# Transcriptional regulator, LysR family protein (MSMEG_5000), Mycolicibacterium smegmatis

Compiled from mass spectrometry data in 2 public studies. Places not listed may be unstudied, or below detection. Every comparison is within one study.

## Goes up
- heat shock 45 °C for 3 h vs 37 °C, wild type [Mycolicibacterium smegmatis MC2 155 cultures grown in 7H9 medium]: 1.9x (n=3)

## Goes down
- ΔaltRP deletion vs ΔaltRP complemented with the altRP operon, zinc-limited [cell lysates of Mycolicibacterium smegmatis mc2155 cultured in Sauton's medium without zinc supplementation]: 3.4x (n=5)
- ΔaltRP deletion vs ΔaltRP complemented with the altRP operon, zinc-limited [ribosomes purified by sucrose cushion from Mycolicibacterium smegmatis mc2155 cultured in Sauton's medium without zinc supplementation]: 4.6x (n=5)